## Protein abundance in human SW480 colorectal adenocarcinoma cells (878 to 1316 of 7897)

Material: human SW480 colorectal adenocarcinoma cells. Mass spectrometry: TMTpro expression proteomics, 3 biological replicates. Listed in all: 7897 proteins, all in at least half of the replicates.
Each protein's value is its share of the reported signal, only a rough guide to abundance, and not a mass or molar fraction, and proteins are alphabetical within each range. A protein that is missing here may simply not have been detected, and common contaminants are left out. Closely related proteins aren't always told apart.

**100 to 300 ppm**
gene_name,accession,protein
AASDHPPT,Q9NRN7,L-aminoadipate-semialdehyde dehydrogenase-phosphopantetheinyl transferase
ABCB1,P08183,ATP-dependent translocase ABCB1
ABCF2,Q9UG63,ATP-binding cassette sub-family F member 2
ACO1,P21399,Cytoplasmic aconitate hydratase
ACOT9,Q9Y305,"Acyl-coenzyme A thioesterase 9, mitochondrial"
ACSL3,O95573,Fatty acid CoA ligase Acsl3
ACTN2,P35609,Alpha-actinin-2
ADI1,Q9BV57,Acireductone dioxygenase
AHCYL1,O43865,S-adenosylhomocysteine hydrolase-like protein 1
AHSA1,O95433,Activator of 90 kDa heat shock protein ATPase homolog 1
AIMP1,Q12904,Aminoacyl tRNA synthase complex-interacting multifunctional protein 1
AIP,O00170,AH receptor-interacting protein
AKAP12,Q02952,A-kinase anchor protein 12
AKAP8,O43823,A-kinase anchor protein 8
AKR1A1,P14550,Aldo-keto reductase family 1 member A1
ALDH1B1,P30837,"Aldehyde dehydrogenase X, mitochondrial"
ALDH2,P05091,"Aldehyde dehydrogenase, mitochondrial"
ALDH4A1,P30038,"Delta-1-pyrroline-5-carboxylate dehydrogenase, mitochondrial"
ALDH7A1,P49419,Alpha-aminoadipic semialdehyde dehydrogenase
ANLN,Q9NQW6,Anillin
ANP32B,Q92688,Acidic leucine-rich nuclear phosphoprotein 32 family member B
ANXA7,P20073,Annexin A7
AP1G1,O43747,AP-1 complex subunit gamma-1
AP1M1,Q9BXS5,AP-1 complex subunit mu-1
AP2B1,P63010,AP-2 complex subunit beta
AP2M1,Q96CW1,AP-2 complex subunit mu
ARFGAP1,Q8N6T3,ADP-ribosylation factor GTPase-activating protein 1
ARHGAP1,Q07960,Rho GTPase-activating protein 1
ARPC5,O15511,Actin-related protein 2/3 complex subunit 5
ASH2L,Q9UBL3,Set1/Ash2 histone methyltransferase complex subunit ASH2
ASPH,Q12797,Aspartyl/asparaginyl beta-hydroxylase
ATG3,Q9NT62,Ubiquitin-like-conjugating enzyme ATG3
ATP1B3,P54709,Sodium/potassium-transporting ATPase subunit beta-3
ATP5F1E,P56381,"ATP synthase F(1) complex subunit epsilon, mitochondrial"
ATP5PB,P24539,"ATP synthase peripheral stalk subunit b, mitochondrial"
ATP6V1B2,P21281,"V-type proton ATPase subunit B, brain isoform"
BAG6,P46379,Large proline-rich protein BAG6
BCAT2,O15382,"Branched-chain-amino-acid aminotransferase, mitochondrial"
BLMH,Q13867,Bleomycin hydrolase
BLVRA,P53004,Biliverdin reductase A
BMS1,Q14692,Ribosome biogenesis protein BMS1 homolog
BOP1,Q14137,Ribosome biogenesis protein BOP1
BRIX1,Q8TDN6,Ribosome biogenesis protein BRX1 homolog
BUD31,P41223,Protein BUD31 homolog
C1QBP,Q07021,"Complement component 1 Q subcomponent-binding protein, mitochondrial"
CAB39L,Q9H9S4,Calcium-binding protein 39-like
CALD1,Q05682,Caldesmon
CAPZA1,P52907,F-actin-capping protein subunit alpha-1
CARM1,Q86X55,Histone-arginine methyltransferase CARM1
CAT,P04040,Catalase
CBR1,P16152,Carbonyl reductase [NADPH] 1
CBX1,P83916,Chromobox protein homolog 1
CCAR1,Q8IX12,Cell division cycle and apoptosis regulator protein 1
CCDC47,Q96A33,PAT complex subunit CCDC47
CD9,P21926,CD9 antigen
CDK1,P06493,Cyclin-dependent kinase 1
CDV3,Q9UKY7,Protein CDV3 homolog
CEBPZ,Q03701,CCAAT/enhancer-binding protein zeta
CHERP,Q8IWX8,Calcium homeostasis endoplasmic reticulum protein
CHMP1B,Q7LBR1,Charged multivesicular body protein 1b
CIAPIN1,Q6FI81,Anamorsin
CKAP4,Q07065,Cytoskeleton-associated protein 4
CKB,P12277,Creatine kinase B-type
CLINT1,Q14677,Clathrin interactor 1
CLNS1A,P54105,Methylosome subunit pICln
CLPB,Q9H078,Mitochondrial disaggregase
CLPX,O76031,"ATP-dependent clpX-like chaperone, mitochondrial"
CNDP2,Q96KP4,Cytosolic non-specific dipeptidase
CNOT1,A5YKK6,CCR4-NOT transcription complex subunit 1
CNP,P09543,"2',3'-cyclic-nucleotide 3'-phosphodiesterase"
COPS2,P61201,COP9 signalosome complex subunit 2
COPS4,Q9BT78,COP9 signalosome complex subunit 4
CORO1A,P31146,Coronin-1A
CORO1B,Q9BR76,Coronin-1B
CPNE1,Q99829,Copine-1
CPNE3,O75131,Copine-3
CPOX,P36551,"Oxygen-dependent coproporphyrinogen-III oxidase, mitochondrial"
CPSF6,Q16630,Cleavage and polyadenylation specificity factor subunit 6
CPSF7,Q8N684,Cleavage and polyadenylation specificity factor subunit 7
CPT1A,P50416,"Carnitine O-palmitoyltransferase 1, liver isoform"
CSK,P41240,Tyrosine-protein kinase CSK
CSTF3,Q12996,Cleavage stimulation factor subunit 3
CTBP2,P56545,C-terminal-binding protein 2
CTNND1,O60716,Catenin delta-1
CTR9,Q6PD62,RNA polymerase-associated protein CTR9 homolog
CTSC,P53634,Dipeptidyl peptidase 1
CUL3,Q13618,Cullin-3
CYP51A1,Q16850,Lanosterol 14-alpha demethylase
DAZAP1,Q96EP5,DAZ-associated protein 1
DBNL,Q9UJU6,Drebrin-like protein
DDT,P30046,D-dopachrome decarboxylase
DDX10,Q13206,Probable ATP-dependent RNA helicase DDX10
DDX24,Q9GZR7,ATP-dependent RNA helicase DDX24
DDX47,Q9H0S4,Probable ATP-dependent RNA helicase DDX47
DDX54,Q8TDD1,ATP-dependent RNA helicase DDX54
DHX16,O60231,Pre-mRNA-splicing factor ATP-dependent RNA helicase DHX16
DIS3,Q9Y2L1,Exosome complex exonuclease RRP44
DLAT,P10515,"Dihydrolipoyllysine-residue acetyltransferase component of pyruvate dehydrogenase complex, mitochondrial"
DLG1,Q12959,Disks large homolog 1
DNAJB11,Q9UBS4,DnaJ homolog subfamily B member 11
DNAJC2,Q99543,DnaJ homolog subfamily C member 2
DNAJC8,O75937,DnaJ homolog subfamily C member 8
DRG1,Q9Y295,Developmentally-regulated GTP-binding protein 1
DSG2,Q14126,Desmoglein-2
DTYMK,P23919,Thymidylate kinase
DUT,P33316,"Deoxyuridine 5'-triphosphate nucleotidohydrolase, mitochondrial"
DYNC1LI1,Q9Y6G9,Cytoplasmic dynein 1 light intermediate chain 1
DYNLL1,P63167,"Dynein light chain 1, cytoplasmic"
EBNA1BP2,Q99848,Probable rRNA-processing protein EBP2
ECI1,P42126,"Enoyl-CoA delta isomerase 1, mitochondrial"
EEF1A2,Q05639,Elongation factor 1-alpha 2
EEF1E1,O43324,Eukaryotic translation elongation factor 1 epsilon-1
EFHD2,Q96C19,EF-hand domain-containing protein D2
EHD1,Q9H4M9,EH domain-containing protein 1
EIF3E,P60228,Eukaryotic translation initiation factor 3 subunit E
EIF3J,O75822,Eukaryotic translation initiation factor 3 subunit J
EIF3K,Q9UBQ5,Eukaryotic translation initiation factor 3 subunit K
EIF3L,Q9Y262,Eukaryotic translation initiation factor 3 subunit L
EIF4E,P06730,Eukaryotic translation initiation factor 4E
ELAC2,Q9BQ52,Zinc phosphodiesterase ELAC protein 2
EMC1,Q8N766,ER membrane protein complex subunit 1
EPB41,P11171,Protein 4.1
EPB41L2,O43491,Band 4.1-like protein 2
ERC1,Q8IUD2,ELKS/Rab6-interacting/CAST family member 1
ERO1A,Q96HE7,ERO1-like protein alpha
ERP29,P30040,Endoplasmic reticulum resident protein 29
ESD,P10768,S-formylglutathione hydrolase
EXOSC10,Q01780,Exosome complex component 10
FAM136A,Q96C01,Protein FAM136A
FAM50A,Q14320,Protein FAM50A
FAM98B,Q52LJ0,Protein FAM98B
FAU,P62861,Ubiquitin-like FUBI-ribosomal protein eS30 fusion protein
FIS1,Q9Y3D6,Mitochondrial fission 1 protein
FKBP1A,P62942,Peptidyl-prolyl cis-trans isomerase FKBP1A
FKBP9,O95302,Peptidyl-prolyl cis-trans isomerase FKBP9
FLOT1,O75955,Flotillin-1
FLOT2,Q14254,Flotillin-2
G3BP2,Q9UN86,Ras GTPase-activating protein-binding protein 2
GATD3,P0DPI2,"Glutamine amidotransferase-like class 1 domain-containing protein 3, mitochondrial"
GFM1,Q96RP9,"Elongation factor G, mitochondrial"
GIGYF2,Q6Y7W6,GRB10-interacting GYF protein 2
GLG1,Q92896,Golgi apparatus protein 1
GLRX3,O76003,Glutaredoxin-3
GLUL,P15104,Glutamine synthetase
GMDS,O60547,"GDP-mannose 4,6 dehydratase"
GNB1,P62873,Guanine nucleotide-binding protein G(I)/G(S)/G(T) subunit beta-1
GNL2,Q13823,Nucleolar GTP-binding protein 2
GNPDA1,P46926,Glucosamine-6-phosphate deaminase 1
GOLGA3,Q08378,Golgin subfamily A member 3
GOT1,P17174,"Aspartate aminotransferase, cytoplasmic"
GRB2,P62993,Growth factor receptor-bound protein 2
GRWD1,Q9BQ67,Glutamate-rich WD repeat-containing protein 1
GSTK1,Q9Y2Q3,Glutathione S-transferase kappa 1
GTF2F1,P35269,General transcription factor IIF subunit 1
GTF2F2,P13984,General transcription factor IIF subunit 2
GTF3C1,Q12789,General transcription factor 3C polypeptide 1
GTPBP4,Q9BZE4,GTP-binding protein 4
GYG1,P46976,Glycogenin-1
H1-0,P07305,Histone H1.0
H1-10,Q92522,Histone H1.10
H2BC18,Q5QNW6,Histone H2B type 2-F
HACD3,Q9P035,Very-long-chain (3R)-3-hydroxyacyl-CoA dehydratase 3
HBS1L,Q9Y450,HBS1-like protein
HCFC1,P51610,Host cell factor 1
HEATR1,Q9H583,HEAT repeat-containing protein 1
HEXB,P07686,Beta-hexosaminidase subunit beta
HMOX2,P30519,Heme oxygenase 2
HNRNPH2,P55795,Heterogeneous nuclear ribonucleoprotein H2
HNRNPH3,P31942,Heterogeneous nuclear ribonucleoprotein H3
HP1BP3,Q5SSJ5,Heterochromatin protein 1-binding protein 3
HSD17B12,Q53GQ0,Very-long-chain 3-oxoacyl-CoA reductase
HSPA14,Q0VDF9,Heat shock 70 kDa protein 14
HSPA2,P54652,Heat shock-related 70 kDa protein 2
HSPBP1,Q9NZL4,Hsp70-binding protein 1
IDH3B,O43837,"Isocitrate dehydrogenase [NAD] subunit beta, mitochondrial"
INF2,Q27J81,Inverted formin-2
ITGB1,P05556,Integrin beta-1
ITPA,Q9BY32,Inosine triphosphate pyrophosphatase
ITPR2,Q14571,"Inositol 1,4,5-trisphosphate-gated calcium channel ITPR2"
JUP,P14923,Junction plakoglobin
KHDRBS1,Q07666,"KH domain-containing, RNA-binding, signal transduction-associated protein 1"
KIF2C,Q99661,Kinesin-like protein KIF2C
KLC1,Q07866,Kinesin light chain 1
KRR1,Q13601,KRR1 small subunit processome component homolog
LACTB2,Q53H82,Endoribonuclease LACTB2
LAD1,O00515,Ladinin-1
LBR,Q14739,Delta(14)-sterol reductase LBR
LGALS3BP,Q08380,Galectin-3-binding protein
LIMA1,Q9UHB6,LIM domain and actin-binding protein 1
LIMS1,P48059,LIM and senescent cell antigen-like-containing domain protein 1
LIN7C,Q9NUP9,Protein lin-7 homolog C
LRBA,P50851,Lipopolysaccharide-responsive and beige-like anchor protein
LRPAP1,P30533,Alpha-2-macroglobulin receptor-associated protein
LSM14A,Q8ND56,Protein LSM14 homolog A
LUC7L3,O95232,Luc7-like protein 3
MAP1B,P46821,Microtubule-associated protein 1B
MAPK1,P28482,Mitogen-activated protein kinase 1
MDN1,Q9NU22,Midasin
ME2,P23368,"NAD-dependent malic enzyme, mitochondrial"
METAP2,P50579,Methionine aminopeptidase 2
MFAP1,P55081,Microfibrillar-associated protein 1
MPHOSPH10,O00566,U3 small nucleolar ribonucleoprotein protein MPP10
MRE11,P49959,Double-strand break repair protein MRE11
MRPL39,Q9NYK5,Large ribosomal subunit protein mL39
MRPS22,P82650,Small ribosomal subunit protein mS22
MTA1,Q13330,Metastasis-associated protein MTA1
MTAP,Q13126,S-methyl-5'-thioadenosine phosphorylase
MTDH,Q86UE4,Protein LYRIC
MTHFD1L,Q6UB35,"Monofunctional C1-tetrahydrofolate synthase, mitochondrial"
MTHFD2,P13995,"Bifunctional methylenetetrahydrofolate dehydrogenase/cyclohydrolase, mitochondrial"
MYG1,Q9HB07,MYG1 exonuclease
MYL12B,O14950,Myosin regulatory light chain 12B
MYL6,P60660,Myosin light polypeptide 6
MYO1D,O94832,Unconventional myosin-Id
NACA,Q13765,Nascent polypeptide-associated complex subunit alpha
NANS,Q9NR45,N-acetylneuraminate-9-phosphate synthase
NAT10,Q9H0A0,RNA cytidine acetyltransferase
NCAPG,Q9BPX3,Condensin complex subunit 3
NCAPH,Q15003,Condensin complex subunit 2
NCBP1,Q09161,Nuclear cap-binding protein subunit 1
NDUFA8,P51970,NADH dehydrogenase [ubiquinone] 1 alpha subcomplex subunit 8
NDUFS1,P28331,"NADH-ubiquinone oxidoreductase 75 kDa subunit, mitochondrial"
NHERF1,O14745,Na(+)/H(+) exchange regulatory cofactor NHE-RF1
NIPSNAP2,O75323,Protein NipSnap homolog 2
NKRF,O15226,NF-kappa-B-repressing factor
NME1,P15531,Nucleoside diphosphate kinase A
NOL11,Q9H8H0,Nucleolar protein 11
NOMO2,Q5JPE7,BOS complex subunit NOMO2
NOP53,Q9NZM5,Ribosome biogenesis protein NOP53
NPLOC4,Q8TAT6,Nuclear protein localization protein 4 homolog
NQO1,P15559,NAD(P)H dehydrogenase [quinone] 1
NSDHL,Q15738,"Sterol-4-alpha-carboxylate 3-dehydrogenase, decarboxylating"
NSFL1C,Q9UNZ2,NSFL1 cofactor p47
NUDT21,O43809,Cleavage and polyadenylation specificity factor subunit 5
NUDT4,Q9NZJ9,Diphosphoinositol polyphosphate phosphohydrolase 2
NUP107,P57740,Nuclear pore complex protein Nup107
NUP133,Q8WUM0,Nuclear pore complex protein Nup133
NUP153,P49790,Nuclear pore complex protein Nup153
NUP155,O75694,Nuclear pore complex protein Nup155
NUP210,Q8TEM1,Nuclear pore membrane glycoprotein 210
NUP214,P35658,Nuclear pore complex protein Nup214
OGA,O60502,Protein O-GlcNAcase
OGT,O15294,UDP-N-acetylglucosamine--peptide N-acetylglucosaminyltransferase 110 kDa subunit
OSBPL8,Q9BZF1,Oxysterol-binding protein-related protein 8
OTUB1,Q96FW1,Ubiquitin thioesterase OTUB1
OXCT1,P55809,"Succinyl-CoA:3-ketoacid coenzyme A transferase 1, mitochondrial"
PABPC4,Q13310,Polyadenylate-binding protein 4
PABPN1,Q86U42,Polyadenylate-binding protein 2
PAFAH1B2,P68402,Platelet-activating factor acetylhydrolase IB subunit alpha2
PAFAH1B3,Q15102,Platelet-activating factor acetylhydrolase IB subunit alpha1
PATJ,Q8NI35,InaD-like protein
PBRM1,Q86U86,Protein polybromo-1
PCBP2,Q15366,Poly(rC)-binding protein 2
PCM1,Q15154,Pericentriolar material 1 protein
PCMT1,P22061,Protein-L-isoaspartate(D-aspartate) O-methyltransferase
PCNP,Q8WW12,PEST proteolytic signal-containing nuclear protein
PDHA1,P08559,"Pyruvate dehydrogenase E1 component subunit alpha, somatic form, mitochondrial"
PDHB,P11177,"Pyruvate dehydrogenase E1 component subunit beta, mitochondrial"
PDS5B,Q9NTI5,Sister chromatid cohesion protein PDS5 homolog B
PDXK,O00764,Pyridoxal kinase
PFAS,O15067,Phosphoribosylformylglycinamidine synthase
PFDN2,Q9UHV9,Prefoldin subunit 2
PFKL,P17858,"ATP-dependent 6-phosphofructokinase, liver type"
PFKM,P08237,"ATP-dependent 6-phosphofructokinase, muscle type"
PGAM5,Q96HS1,"Serine/threonine-protein phosphatase PGAM5, mitochondrial"
PGM1,P36871,Phosphoglucomutase-1
PGM2,Q96G03,Phosphopentomutase
PHPT1,Q9NRX4,14 kDa phosphohistidine phosphatase
PIN4,Q9Y237,Peptidyl-prolyl cis-trans isomerase NIMA-interacting 4
PKP3,Q9Y446,Plakophilin-3
PLAA,Q9Y263,Phospholipase A-2-activating protein
PLS1,Q14651,Plastin-1
PMPCA,Q10713,Mitochondrial-processing peptidase subunit alpha
PNP,P00491,Purine nucleoside phosphorylase
POLA1,P09884,DNA polymerase alpha catalytic subunit
POLD1,P28340,DNA polymerase delta catalytic subunit
PPA2,Q9H2U2,"Inorganic pyrophosphatase 2, mitochondrial"
PPAT,Q06203,Amidophosphoribosyltransferase
PPIL1,Q9Y3C6,Peptidyl-prolyl cis-trans isomerase-like 1
PPP1R12A,O14974,Protein phosphatase 1 regulatory subunit 12A
PPP6C,O00743,Serine/threonine-protein phosphatase 6 catalytic subunit
PRDX5,P30044,"Peroxiredoxin-5, mitochondrial"
PREP,P48147,Prolyl endopeptidase
PRKAR1A,P10644,cAMP-dependent protein kinase type I-alpha regulatory subunit
PRPF31,Q8WWY3,U4/U6 small nuclear ribonucleoprotein Prp31
PRPSAP2,O60256,Phosphoribosyl pyrophosphate synthase-associated protein 2
PRRC2A,P48634,Protein PRRC2A
PSMB5,P28074,Proteasome subunit beta type-5
PSMB6,P28072,Proteasome subunit beta type-6
PSMB7,Q99436,Proteasome subunit beta type-7
PSMD14,O00487,26S proteasome non-ATPase regulatory subunit 14
PSME1,Q06323,Proteasome activator complex subunit 1
PSME3,P61289,Proteasome activator complex subunit 3
PSMG1,O95456,Proteasome assembly chaperone 1
PSPC1,Q8WXF1,Paraspeckle component 1
PTK7,Q13308,Inactive tyrosine-protein kinase 7
PTMS,P20962,Parathymosin
PTPA,Q15257,Serine/threonine-protein phosphatase 2A activator
PTPN11,Q06124,Tyrosine-protein phosphatase non-receptor type 11
PUM3,Q15397,Pumilio homolog 3
PUS7,Q96PZ0,Pseudouridylate synthase 7 homolog
PYCR1,P32322,"Pyrroline-5-carboxylate reductase 1, mitochondrial"
PYCR2,Q96C36,Pyrroline-5-carboxylate reductase 2
RAB14,P61106,Ras-related protein Rab-14
RAB1A,P62820,Ras-related protein Rab-1A
RAB2A,P61019,Ras-related protein Rab-2A
RAB8A,P61006,Ras-related protein Rab-8A
RAD23B,P54727,UV excision repair protein RAD23 homolog B
RAP1B,P61224,Ras-related protein Rap-1b
RBBP4,Q09028,Histone-binding protein RBBP4
RBM10,P98175,RNA-binding protein 10
RBM12,Q9NTZ6,RNA-binding protein 12
RBM22,Q9NW64,Pre-mRNA-splicing factor RBM22
RBM3,P98179,RNA-binding protein 3
RBM39,Q14498,RNA-binding protein 39
RCC1,P18754,Regulator of chromosome condensation
RCN1,Q15293,Reticulocalbin-1
RDH11,Q8TC12,Retinol dehydrogenase 11
RFC2,P35250,Replication factor C subunit 2
RFC4,P35249,Replication factor C subunit 4
RIF1,Q5UIP0,Telomere-associated protein RIF1
RNF40,O75150,E3 ubiquitin-protein ligase BRE1B
RNH1,P13489,Ribonuclease inhibitor
ROBO1,Q9Y6N7,Roundabout homolog 1
RPAP3,Q9H6T3,RNA polymerase II-associated protein 3
RPL27,P61353,Large ribosomal subunit protein eL27
RPL27A,P46776,Large ribosomal subunit protein uL15
RPLP2,P05387,Large ribosomal subunit protein P2
RPRD1B,Q9NQG5,Regulation of nuclear pre-mRNA domain-containing protein 1B
RPS15A,P62244,Small ribosomal subunit protein uS8
RPS28,P62857,Small ribosomal subunit protein eS28
RPS6KA3,P51812,Ribosomal protein S6 kinase alpha-3
RRP1B,Q14684,Ribosomal RNA processing protein 1 homolog B
RSU1,Q15404,Ras suppressor protein 1
RTN4,Q9NQC3,Reticulon-4
S100A11,P31949,Protein S100-A11
S100A13,Q99584,Protein S100-A13
S100A4,P26447,Protein S100-A4
SAMM50,Q9Y512,Sorting and assembly machinery component 50 homolog
SAR1A,Q9NR31,Small COPII coat GTPase SAR1A
SART1,O43290,U4/U6.U5 tri-snRNP-associated protein 1
SART3,Q15020,"Spliceosome associated factor 3, U4/U6 recycling protein"
SCRIB,Q14160,Protein scribble homolog
SCRN1,Q12765,Secernin-1
SDHB,P21912,"Succinate dehydrogenase [ubiquinone] iron-sulfur subunit, mitochondrial"
SEC11A,P67812,Signal peptidase complex catalytic subunit SEC11A
SEC23B,Q15437,Protein transport protein Sec23B
SEC24C,P53992,Protein transport protein Sec24C
SEC31A,O94979,Protein transport protein Sec31A
SEC61A1,P61619,Protein transport protein Sec61 subunit alpha isoform 1
SEC63,Q9UGP8,Translocation protein SEC63 homolog
SEPTIN11,Q9NVA2,Septin-11
SF3A2,Q15428,Splicing factor 3A subunit 2
SF3A3,Q12874,Splicing factor 3A subunit 3
SGPL1,O95470,Sphingosine-1-phosphate lyase 1
SKIC8,Q9GZS3,Superkiller complex protein 8
SLC25A24,Q6NUK1,Mitochondrial adenyl nucleotide antiporter SLC25A24
SLK,Q9H2G2,STE20-like serine/threonine-protein kinase
SLTM,Q9NWH9,SAFB-like transcription modulator
SMAP,O00193,Small acidic protein
SMARCC1,Q92922,SWI/SNF complex subunit SMARCC1
SMARCC2,Q8TAQ2,SWI/SNF complex subunit SMARCC2
SMCHD1,A6NHR9,Structural maintenance of chromosomes flexible hinge domain-containing protein 1
SMU1,Q2TAY7,WD40 repeat-containing protein SMU1
SNRNP40,Q96DI7,U5 small nuclear ribonucleoprotein 40 kDa protein
SNRPB2,P08579,U2 small nuclear ribonucleoprotein B''
SNX2,O60749,Sorting nexin-2
SNX3,O60493,Sorting nexin-3
SNX6,Q9UNH7,Sorting nexin-6
SPTBN2,O15020,"Spectrin beta chain, non-erythrocytic 2"
SRI,P30626,Sorcin
SRM,P19623,Spermidine synthase
SRP68,Q9UHB9,Signal recognition particle subunit SRP68
SRP9,P49458,Signal recognition particle 9 kDa protein
SRRM1,Q8IYB3,Serine/arginine repetitive matrix protein 1
SRRM2,Q9UQ35,Serine/arginine repetitive matrix protein 2
SRSF5,Q13243,Serine/arginine-rich splicing factor 5
SRSF9,Q13242,Serine/arginine-rich splicing factor 9
STAG2,Q8N3U4,Cohesin subunit SA-2
STAT1,P42224,Signal transducer and activator of transcription 1-alpha/beta
SUCLA2,Q9P2R7,"Succinate--CoA ligase [ADP-forming] subunit beta, mitochondrial"
SUCLG1,P53597,"Succinate--CoA ligase [ADP/GDP-forming] subunit alpha, mitochondrial"
SUPT6H,Q7KZ85,Transcription elongation factor SPT6
SWAP70,Q9UH65,Switch-associated protein 70
SYK,P43405,Tyrosine-protein kinase SYK
SYMPK,Q92797,Symplekin
TBCB,Q99426,Tubulin-folding cofactor B
TBL2,Q9Y4P3,Transducin beta-like protein 2
TBL3,Q12788,Transducin beta-like protein 3
TFIP11,Q9UBB9,Tuftelin-interacting protein 11
THOP1,P52888,Thimet oligopeptidase
THUMPD1,Q9NXG2,THUMP domain-containing protein 1
TIMM50,Q3ZCQ8,Mitochondrial import inner membrane translocase subunit TIM50
TMED10,P49755,Transmembrane emp24 domain-containing protein 10
TMED9,Q9BVK6,Transmembrane emp24 domain-containing protein 9
TMOD3,Q9NYL9,Tropomodulin-3
TMX1,Q9H3N1,Thioredoxin-related transmembrane protein 1
TNKS1BP1,Q9C0C2,182 kDa tankyrase-1-binding protein
TNPO1,Q92973,Transportin-1
TNPO3,Q9Y5L0,Transportin-3
TOMM20,Q15388,Mitochondrial import receptor subunit TOM20 homolog
TOMM40,O96008,Mitochondrial import receptor subunit TOM40 homolog
TP53,P04637,Cellular tumor antigen p53
TPM3,P06753,Tropomyosin alpha-3 chain
TPX2,Q9ULW0,Targeting protein for Xklp2
TRIM25,Q14258,E3 ubiquitin/ISG15 ligase TRIM25
TRIR,Q9BQ61,Telomerase RNA component interacting RNase
TRMT10C,Q7L0Y3,tRNA methyltransferase 10 homolog C
TTLL12,Q14166,Tubulin--tyrosine ligase-like protein 12
TUBA1A,Q71U36,Tubulin alpha-1A chain
TUBB2B,Q9BVA1,Tubulin beta-2B chain
TXLNG,Q9NUQ3,Gamma-taxilin
U2SURP,O15042,U2 snRNP-associated SURP motif-containing protein
UBA6,A0AVT1,Ubiquitin-like modifier-activating enzyme 6
UBAP2,Q5T6F2,Ubiquitin-associated protein 2
UGGT1,Q9NYU2,UDP-glucose:glycoprotein glucosyltransferase 1
UHRF1,Q96T88,E3 ubiquitin-protein ligase UHRF1
UNC45A,Q9H3U1,Protein unc-45 homolog A
UQCRB,P14927,Cytochrome b-c1 complex subunit 7
UQCRC1,P31930,"Cytochrome b-c1 complex subunit 1, mitochondrial"
UTP11,Q9Y3A2,Probable U3 small nucleolar RNA-associated protein 11
UTP14A,Q9BVJ6,U3 small nucleolar RNA-associated protein 14 homolog A
UTP15,Q8TED0,U3 small nucleolar RNA-associated protein 15 homolog
UTP20,O75691,Small subunit processome component 20 homolog
VPS29,Q9UBQ0,Vacuolar protein sorting-associated protein 29
VRK1,Q99986,Serine/threonine-protein kinase VRK1
VSNL1,P62760,Visinin-like protein 1
WDR12,Q9GZL7,Ribosome biogenesis protein WDR12
WDR3,Q9UNX4,WD repeat-containing protein 3
WDR36,Q8NI36,WD repeat-containing protein 36
WNK1,Q9H4A3,Serine/threonine-protein kinase WNK1
XPO7,Q9UIA9,Exportin-7
YME1L1,Q96TA2,ATP-dependent zinc metalloprotease YME1L1
YTHDF2,Q9Y5A9,YTH domain-containing family protein 2
YTHDF3,Q7Z739,YTH domain-containing family protein 3
ZC3H14,Q6PJT7,Zinc finger CCCH domain-containing protein 14
ZNF622,Q969S3,Cytoplasmic 60S subunit biogenesis factor ZNF622
ZRANB2,O95218,Zinc finger Ran-binding domain-containing protein 2
ZYX,Q15942,Zyxin